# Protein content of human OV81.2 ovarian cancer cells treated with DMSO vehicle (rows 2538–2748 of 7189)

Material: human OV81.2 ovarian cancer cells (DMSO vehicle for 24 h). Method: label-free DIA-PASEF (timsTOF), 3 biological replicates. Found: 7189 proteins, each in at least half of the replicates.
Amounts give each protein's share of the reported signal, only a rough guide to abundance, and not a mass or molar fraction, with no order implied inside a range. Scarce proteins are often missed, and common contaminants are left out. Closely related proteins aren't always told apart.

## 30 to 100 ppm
- ACAA2
- ACSS2
- ACTR8
- ACY1
- AGL
- AHCTF1
- ALAS1
- ALG5
- ALG6
- ALG8
- ANKRD54
- AP1S1
- ARFGAP3
- ARNT
- ARPC1A
- ATF1
- ATP2B1
- ATP6AP2
- ATP6V1F
- ATP6V1H
- AURKA
- BROX
- CCDC22
- CCDC6
- CCNT1
- CDK5RAP3
- CHAC2
- CHUK
- CMSS1
- COTL1
- COX15
- CRK
- CSNK1E
- CTCF
- CUL4A
- CUSTOS
- DCUN1D1
- DDX31
- DENND4C
- DIDO1
- DLGAP5
- DPP9
- DYNLRB1
- EHMT2
- ENDOG
- EP400
- ERC1
- ERCC2
- ERGIC1
- ERLIN1
- ERRFI1
- ESF1
- EXOC1
- FAM98A
- FHOD1
- FIBP
- FSCN1
- GABARAPL2
- GDI1
- GEMIN4
- GLMN
- GLRX5
- GLUD2
- GNAS
- GOLGB1
- GPN1
- GSS
- GYG1
- HAX1
- HCFC1
- HMBS
- HMG20A
- HSPA13
- IBTK
- IFI35
- IMP4
- IRF2BP2
- ITGB4
- JUND
- KATNB1
- KIF11
- KIFBP
- KPNA6
- L2HGDH
- LAMC1
- LAMP1
- LAMTOR5
- LIMA1
- LNPEP
- LPCAT3
- MAIP1
- MANSC1
- MAP4K4
- MAPKAPK2
- MARCHF5
- MED15
- MED23
- MEST
- MFN1
- MIA3
- MON2
- MPHOSPH6
- MPI
- MRPL55
- MRPL9
- MRPS16
- MRPS18A
- MYO18A
- NADK2
- NARS2
- NBAS
- NCK1
- NDUFS4
- NDUFV2
- NEDD4
- NEDD4L
- NELFB
- NGDN
- NOL7
- NPC2
- NSMCE4A
- NT5DC2
- NUDCD3
- NUDT9
- NUP85
- OAS3
- OGT
- OSBP
- OSBPL8
- PAAF1
- PACSIN1
- PEF1
- PFDN1
- PIGS
- PIGT
- PITHD1
- PLOD3
- POLD2
- POLR2I
- PPOX
- PPP2R5D
- PSMB9
- PTPN14
- PURB
- QPRT
- RAB11FIP1
- RAB13
- RAD21
- RANBP6
- RBM34
- RCOR1
- RELA
- RHOG
- RPS6KA3
- RRP8
- SARS2
- SCYL1
- SDCBP
- SEC16A
- SETD3
- SLC30A1
- SLX9
- SRA1
- SRPRA
- STK11IP
- STOM
- STX10
- STX3
- STXBP3
- SUCLA2
- SURF2
- SYNE1
- TADA2B
- TATDN1
- TBC1D15
- TEX2
- TIGAR
- TIMM17B
- TIMM8A
- TLCD1
- TMTC3
- TNRC6A
- TOR1B
- TP53BP1
- TPP2
- TRIM13
- TRMT11
- TRMT1L
- TRNT1
- TRRAP
- TSG101
- TSSC4
- TTC27
- TUBGCP2
- UBE2H
- UBP1
- URI1
- UTP25
- VAMP3
- VMP1
- VPS16
- VPS35L
- VWA8
- WBP4
- WDR4
- ZC3H11A
- ZFAND1
- ZFPL1
- ZFYVE16
- ZMIZ1
- ZMYND8